# Bacillus subtilis yabD – Uncharacterized metal-dependent hydrolase YabD

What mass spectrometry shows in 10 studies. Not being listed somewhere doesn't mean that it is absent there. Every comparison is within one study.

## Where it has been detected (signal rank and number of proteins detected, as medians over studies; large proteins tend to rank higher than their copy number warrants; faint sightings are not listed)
- spores and germinating cells — no. 300 of 1500 (1 study)
- pellicle biofilm — no. 830 of 2500 (1 study)
- spores — no. 720 of 1300 (1 study)
- cultured cells — no. 860 of 1700 (6 studies, 670 to 990)

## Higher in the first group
- pellicle biofilm of Bacillus subtilis NCIB 3610 | 20 h vs 8 h of biofilm growth | 1.6× (n=3)

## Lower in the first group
- cytosolic fraction of Bacillus subtilis 168 carrying pRAG3::isaA grown in LB medium | subtilin-induced IsaA production (2 h) vs non-induced | quantified only in non-induced (n=3)